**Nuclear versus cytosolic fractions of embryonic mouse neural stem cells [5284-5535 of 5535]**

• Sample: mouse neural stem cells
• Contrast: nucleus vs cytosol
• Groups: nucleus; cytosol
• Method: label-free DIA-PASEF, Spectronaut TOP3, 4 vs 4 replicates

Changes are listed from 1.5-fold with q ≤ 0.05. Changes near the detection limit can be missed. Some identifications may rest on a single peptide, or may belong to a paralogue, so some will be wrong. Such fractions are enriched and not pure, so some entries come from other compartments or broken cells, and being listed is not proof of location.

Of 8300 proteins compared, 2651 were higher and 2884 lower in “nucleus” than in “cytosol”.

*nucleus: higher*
Prpf31 (U4/U6 small nuclear ribonucleoprotein Prp31): 1.6×; Mrpl13 (Large ribosomal subunit protein uL13m): 1.6×; Cenps (Centromere protein S): 1.6×; Sar1b (Small COPII coat GTPase SAR1B): 1.6×; Mrps23 (Small ribosomal subunit protein mS23): 1.6×; Mier2 (Mesoderm induction early response protein 2): 1.6×; Git1 (ARF GTPase-activating protein GIT1): 1.6×; Atpaf1 (ATP synthase mitochondrial F1 complex assembly factor 1): 1.6×; Traf4 (TNF receptor-associated factor 4): 1.6×; Rfxap (Regulatory factor X-associated protein): 1.6×; Sorl1 (Sortilin-related receptor): 1.6×; Hdac3 (Histone deacetylase 3): 1.6×; Arb2a (Cotranscriptional regulator ARB2A): 1.6×; Fancg (Fanconi anemia group G protein homolog): 1.6×; Rpf1 (Ribosome production factor 1): 1.6×; Fbxl20 (F-box/LRR-repeat protein 20): 1.6×.
Exosc6 (Exosome complex component MTR3): 1.6×; Ostc (Oligosaccharyltransferase complex subunit OSTC): 1.6×; Fh (Fumarate hydratase, mitochondrial): 1.6×; Znf354c (Zinc finger protein 354C): 1.6×; Socs6 (Suppressor of cytokine signaling 6): 1.6×; Cdyl (Chromodomain Y-like protein): 1.6×; Ttyh3 (Protein tweety homolog 3): 1.6×; Tmem129 (E3 ubiquitin-protein ligase TM129): 1.6×; Abl2 (Tyrosine-protein kinase ABL2): 1.6×; Ptgfrn (Prostaglandin F2 receptor negative regulator): 1.6×; Cep55 (Centrosomal protein of 55 kDa): 1.6×; Dlg1 (Disks large homolog 1): 1.6×; Agk (Acylglycerol kinase, mitochondrial): 1.6×; Ckap2 (Cytoskeleton-associated protein 2): 1.6×; Fen1 (Flap endonuclease 1): 1.6×; Bbx (HMG box transcription factor BBX): 1.6×.
Rfc4 (Replication factor C subunit 4): 1.6×; Aup1 (Lipid droplet-regulating VLDL assembly factor AUP1): 1.6×; Col4a2 (Collagen alpha-2(IV) chain): 1.6×; Epb41l3 (Band 4.1-like protein 3): 1.6×; Slc25a22 (Mitochondrial glutamate carrier 1): 1.6×; Gng10 (Guanine nucleotide-binding protein G(I)/G(S)/G(O) subunit gamma-10): 1.6×; Nrxn2 (Neurexin-2): 1.6×; Dclk1 (Serine/threonine-protein kinase DCLK1): 1.6×; Tnrc18 (Trinucleotide repeat-containing gene 18 protein): 1.6×; Knop1 (Lysine-rich nucleolar protein 1): 1.6×; Rab8b (Ras-related protein Rab-8B): 1.6×; Mesd (LRP chaperone MESD): 1.6×; Erf (ETS domain-containing transcription factor ERF): 1.6×; App (Amyloid-beta precursor protein): 1.6×; Inpp5k (Inositol polyphosphate 5-phosphatase K): 1.6×; Gnb2 (Guanine nucleotide-binding protein G(I)/G(S)/G(T) subunit beta-2): 1.6×.
Ppp1ca (Serine/threonine-protein phosphatase PP1-alpha catalytic subunit): 1.6×; Zcchc8 (Zinc finger CCHC domain-containing protein 8): 1.6×; Emilin1 (EMILIN-1): 1.6×; Cnn2 (Calponin-2): 1.6×; Slc25a5 (ADP/ATP translocase 2): 1.6×; Ect2 (Protein ECT2): 1.6×; Gpm6b (Neuronal membrane glycoprotein M6-b): 1.6×; Stx18 (Syntaxin-18): 1.5×; Fam76a (Protein FAM76A): 1.5×; Mrpl27 (Large ribosomal subunit protein bL27m): 1.5×; Snx18 (Sorting nexin-18): 1.5×; Rere (Arginine-glutamic acid dipeptide repeats protein): 1.5×; rp9 (Retinitis pigmentosa 9 protein homolog): 1.5×; Limk2 (LIM domain kinase 2): 1.5×; Ophn1 (Oligophrenin-1): 1.5×; Exd2 (Exonuclease 3'-5' domain-containing protein 2): 1.5×.
Mtrfr (Mitochondrial translation release factor in rescue): 1.5×; Nsg1 (Neuronal vesicle trafficking-associated protein 1): 1.5×; Nol7 (U3 small nucleolar RNA-associated protein NOL7): 1.5×; Cit (Citron Rho-interacting kinase): 1.5×; Aplp2 (Amyloid beta precursor like protein 2): 1.5×; Ephb2 (Ephrin type-B receptor 2): 1.5×; Eaf1 (ELL-associated factor 1): 1.5×; Mrps16 (Small ribosomal subunit protein bS16m): 1.5×; Rasa3 (Ras GTPase-activating protein 3): 1.5×; Ptx3 (Pentraxin-related protein PTX3): 1.5×; Morf4l2 (Mortality factor 4-like protein 2): 1.5×; Micall2 (MICAL-like protein 2): 1.5×; Cct3 (T-complex protein 1 subunit gamma): 1.5×; Ranbp2 (E3 SUMO-protein ligase RanBP2): 1.5×; Igfbpl1 (Insulin-like growth factor-binding protein-like 1): 1.5×; Frg1 (Protein FRG1): 1.5×.
Cibar1 (CBY1-interacting BAR domain-containing protein 1): 1.5×; Reps1 (RalBP1-associated Eps domain-containing protein 1): 1.5×; Prom1 (Prominin-1): 1.5×; Tcf3 (Transcription factor E2-alpha): 1.5×; Fcf1 (rRNA-processing protein FCF1 homolog): 1.5×; Ephb4 (Ephrin type-B receptor 4): 1.5×; Alkbh5 (RNA demethylase ALKBH5): 1.5×; Med31 (Mediator of RNA polymerase II transcription subunit 31): 1.5×; Fus (RNA-binding protein FUS): 1.5×; Dnajc8 (DnaJ homolog subfamily C member 8): 1.5×; Pkn2 (Serine/threonine-protein kinase N2): 1.5×; Sh3pxd2a (SH3 and PX domain-containing protein 2A): 1.5×.

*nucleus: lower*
Snx30 (Sorting nexin-30): 1.7×; Map3k7 (Mitogen-activated protein kinase kinase kinase 7): 1.7×; Ppme1 (Protein phosphatase methylesterase 1): 1.7×; Zmiz1 (Zinc finger MIZ domain-containing protein 1): 1.7×; Pola2 (DNA polymerase alpha subunit B): 1.7×; Irf2bp2 (Interferon regulatory factor 2-binding protein 2): 1.7×; Cfap410 (Cilia- and flagella-associated protein 410): 1.7×; Uri1 (Unconventional prefoldin RPB5 interactor): 1.7×; Stxbp4 (Syntaxin-binding protein 4): 1.7×; Dvl3 (Segment polarity protein dishevelled homolog DVL-3): 1.7×; Melk (Maternal embryonic leucine zipper kinase): 1.7×; Arf5 (ADP-ribosylation factor 5): 1.7×; Hdac7 (Histone deacetylase 7): 1.7×; Dync1li2 (Cytoplasmic dynein 1 light intermediate chain 2): 1.7×; Ahsp (Alpha-hemoglobin-stabilizing protein): 1.7×.
Wasl (Actin nucleation-promoting factor WASL): 1.7×; Prmt8 (Protein arginine N-methyltransferase 8): 1.7×; Sap30bp (SAP30-binding protein): 1.7×; Smg1 (Serine/threonine-protein kinase SMG1): 1.7×; Appbp2 (Amyloid protein-binding protein 2): 1.7×; Frmd4a (FERM domain-containing protein 4A): 1.7×; Fbxl19 (F-box/LRR-repeat protein 19): 1.7×; Mtmr12 (Myotubularin-related protein 12): 1.7×; Vps8 (Vacuolar protein sorting-associated protein 8 homolog): 1.7×; Kdm5c (Lysine-specific demethylase 5C): 1.7×; Ddx11 (ATP-dependent DNA helicase DDX11): 1.7×; Anapc2 (Anaphase-promoting complex subunit 2): 1.7×; Septin10 (Septin-10): 1.7×; Haus1 (HAUS augmin-like complex subunit 1): 1.7×; Dnajb6 (DnaJ homolog subfamily B member 6): 1.7×.
Fhip2a (FHF complex subunit HOOK interacting protein 2A): 1.7×; Dync1h1 (Cytoplasmic dynein 1 heavy chain 1): 1.7×; Rab3a (Ras-related protein Rab-3A): 1.7×; Dnaaf10 (Dynein axonemal assembly factor 10): 1.7×; Borcs5 (BLOC-1-related complex subunit 5): 1.7×; Vps33b (Vacuolar protein sorting-associated protein 33B): 1.7×; Dnajb4 (DnaJ homolog subfamily B member 4): 1.7×; Vps52 (Vacuolar protein sorting-associated protein 52 homolog): 1.7×; Nudt12 (NAD-capped RNA hydrolase NUDT12): 1.7×; Gprasp1 (G-protein coupled receptor-associated sorting protein 1): 1.7×; Tspan13 (Tetraspanin-13): 1.7×; Bbs2 (BBSome complex member BBS2): 1.7×; Exoc4 (Exocyst complex component 4): 1.7×; Gabarap (Gamma-aminobutyric acid receptor-associated protein): 1.7×; Gap43 (Neuromodulin): 1.7×.
Ksr1 (Kinase suppressor of Ras 1): 1.7×; Ssb (Lupus La protein homolog): 1.7×; Pdcd10 (Programmed cell death protein 10): 1.7×; Actg1 (Actin, cytoplasmic 2): 1.7×; Mlxip (MLX-interacting protein): 1.7×; Camsap2 (Calmodulin-regulated spectrin-associated protein 2): 1.7×; Aktip (AKT-interacting protein): 1.7×; Vps13c (Intermembrane lipid transfer protein VPS13C): 1.7×; Ccdc8 (Coiled-coil domain-containing protein 8 homolog): 1.6×; Raf1 (RAF proto-oncogene serine/threonine-protein kinase): 1.6×; Znf260 (Zinc finger protein 260): 1.6×; Ppp1r21 (Protein phosphatase 1 regulatory subunit 21): 1.6×; Prkd3 (Serine/threonine-protein kinase D3): 1.6×; Ralgapb (Ral GTPase-activating protein subunit beta): 1.6×; Nfatc2ip (NFATC2-interacting protein): 1.6×.
Eif4enif1 (Eukaryotic translation initiation factor 4E transporter): 1.6×; Ubl5 (Ubiquitin-like protein 5): 1.6×; Tulp4 (Tubby-related protein 4): 1.6×; Dctn2 (Dynactin subunit 2): 1.6×; Rab6b (Ras-related protein Rab-6B): 1.6×; Txlna (Alpha-taxilin): 1.6×; Cep170b (Centrosomal protein of 170 kDa protein B): 1.6×; Habp4 (Intracellular hyaluronan-binding protein 4): 1.6×; Ranbp9 (Ran-binding protein 9): 1.6×; Prkcd (Protein kinase C delta type): 1.6×; Ptpn9 (Tyrosine-protein phosphatase non-receptor type 9): 1.6×; Mns1 (Meiosis-specific nuclear structural protein 1): 1.6×; Ptpn2 (Tyrosine-protein phosphatase non-receptor type 2): 1.6×; Mief1 (Mitochondrial dynamics protein MID51): 1.6×; Eif1a (Eukaryotic translation initiation factor 1A): 1.6×.
Anapc1 (Anaphase-promoting complex subunit 1): 1.6×; Cd2bp2 (CD2 antigen cytoplasmic tail-binding protein 2): 1.6×; Nuf2 (Kinetochore protein Nuf2): 1.6×; Iqsec1 (IQ motif and SEC7 domain-containing protein 1): 1.6×; Ehd4 (EH domain-containing protein 4): 1.6×; Q9CWU4 (UPF0690 protein C1orf52 homolog): 1.6×; Mark1 (Serine/threonine-protein kinase MARK1): 1.6×; Was (Actin nucleation-promoting factor WAS): 1.6×; Dctn5 (Dynactin subunit 5): 1.6×; Mov10 (Putative helicase MOV-10): 1.6×; Cnot1 (CCR4-NOT transcription complex subunit 1): 1.6×; Snupn (Snurportin-1): 1.6×; Rps7 (Small ribosomal subunit protein eS7): 1.6×; Necap2 (Adaptin ear-binding coat-associated protein 2): 1.6×; Bcas3 (BCAS3 microtubule associated cell migration factor): 1.6×.
Gpbp1 (Vasculin): 1.6×; Ddx25 (ATP-dependent RNA helicase DDX25): 1.6×; Nelfcd (Negative elongation factor D): 1.6×; Macir (Macrophage immunometabolism regulator): 1.6×; Cul1 (Cullin-1): 1.6×; Pola1 (DNA polymerase alpha catalytic subunit): 1.6×; Nckipsd (NCK-interacting protein with SH3 domain): 1.6×; Rdx (Radixin): 1.6×; Homer1 (Homer protein homolog 1): 1.6×; Oat (Ornithine aminotransferase, mitochondrial): 1.6×; Cpe (Carboxypeptidase E): 1.6×; Snx3 (Sorting nexin-3): 1.6×; Atp11c (Phospholipid-transporting ATPase 11C): 1.6×; Camkv (CaM kinase-like vesicle-associated protein): 1.6×; Gorasp2 (Golgi reassembly-stacking protein 2): 1.6×.
Dync2h1 (Cytoplasmic dynein 2 heavy chain 1): 1.6×; Scube3 (Signal peptide, CUB and EGF-like domain-containing protein 3): 1.6×; Mageh1 (Melanoma-associated antigen H1): 1.6×; Gnb1l (Guanine nucleotide-binding protein subunit beta-like protein 1): 1.6×; Actn4 (Alpha-actinin-4): 1.6×; Inpp4a (Inositol polyphosphate-4-phosphatase type I A): 1.6×; Wrnip1 (ATPase WRNIP1): 1.6×; Spdl1 (Protein Spindly): 1.6×; Clta (Clathrin light chain A): 1.6×; Rheb (GTP-binding protein Rheb): 1.6×; Hs6st2 (Heparan-sulfate 6-O-sulfotransferase 2): 1.6×; Zbtb8os (Protein archease): 1.6×; Plec (Plectin): 1.6×; Traf7 (E3 ubiquitin-protein ligase TRAF7): 1.6×; Luzp1 (Leucine zipper protein 1): 1.6×.
Tbc1d5 (TBC1 domain family member 5): 1.6×; Gsk3b (Glycogen synthase kinase-3 beta): 1.6×; Fhod1 (FH1/FH2 domain-containing protein 1): 1.5×; Dcaf7 (DDB1- and CUL4-associated factor 7): 1.5×; Mcts2 (Malignant T-cell-amplified sequence 2): 1.5×; Ppp2r5a (Serine/threonine-protein phosphatase 2A 56 kDa regulatory subunit alpha isoform): 1.5×; Ezr (Ezrin): 1.5×; Dynlt2b (Dynein light chain Tctex-type protein 2B): 1.5×; Plekho2 (Pleckstrin homology domain-containing family O member 2): 1.5×; Nob1 (RNA-binding protein NOB1): 1.5×; Scyl3 (Protein-associating with the carboxyl-terminal domain of ezrin): 1.5×; Tbc1d24 (TBC1 domain family member 24): 1.5×; Polr3f (DNA-directed RNA polymerase III subunit RPC6): 1.5×; Znf598 (E3 ubiquitin-protein ligase ZNF598): 1.5×; Csnk2a1 (Casein kinase II subunit alpha): 1.5×.
Ggnbp2 (Gametogenetin-binding protein 2): 1.5×; Espl1 (Separin): 1.5×; Golph3l (Golgi phosphoprotein 3-like): 1.5×; Gtf2b (Transcription initiation factor IIB): 1.5×; Luc7l (Putative RNA-binding protein Luc7-like 1): 1.5×; Zmat3 (Zinc finger matrin-type protein 3): 1.5×; Mark3 (MAP/microtubule affinity-regulating kinase 3): 1.5×; M6pr (Cation-dependent mannose-6-phosphate receptor): 1.5×; Fnbp1l (Formin-binding protein 1-like): 1.5×; D1Pas1 (Putative ATP-dependent RNA helicase Pl10): 1.5×; Tubgcp3 (Gamma-tubulin complex component 3): 1.5×; Slc25a25 (Mitochondrial adenyl nucleotide antiporter SLC25A25): 1.5×; Cdc42 (Cell division control protein 42 homolog): 1.5×; Polr3b (DNA-directed RNA polymerase III subunit RPC2): 1.5×; Bloc1s6 (Biogenesis of lysosome-related organelles complex 1 subunit 6): 1.5×.
Kif5b (Kinesin-1 heavy chain): 1.5×; Gtf2f1 (General transcription factor IIF subunit 1): 1.5×; Zc3h3 (Zinc finger CCCH domain-containing protein 3): 1.5×; Osbpl3 (Oxysterol-binding protein-related protein 3): 1.5×; Aaas (Aladin): 1.5×; Smc2 (Structural maintenance of chromosomes protein 2): 1.5×; Ccdc88a (Girdin): 1.5×; Abcf2 (ATP-binding cassette sub-family F member 2): 1.5×; Rpl27 (Large ribosomal subunit protein eL27): 1.5×; Limch1 (LIM and calponin homology domains-containing protein 1): 1.5×.